VIT_05s0077g01230, small monomeric GTPase, Vitis vinifera

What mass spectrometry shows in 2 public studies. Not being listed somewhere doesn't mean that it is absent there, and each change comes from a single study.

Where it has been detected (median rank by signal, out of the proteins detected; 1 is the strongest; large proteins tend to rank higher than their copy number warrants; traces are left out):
berry mesocarp [#460 of 1400 (1 study)]
leaf petiole [#1300 of 3900 (1 study)]
leaf petiole (Vitis vinifera with Grapevine red blotch virus) [#1300 of 4000 (1 study)]
leaf (Vitis vinifera with Grapevine red blotch virus) [#2100 of 3000 (1 study)]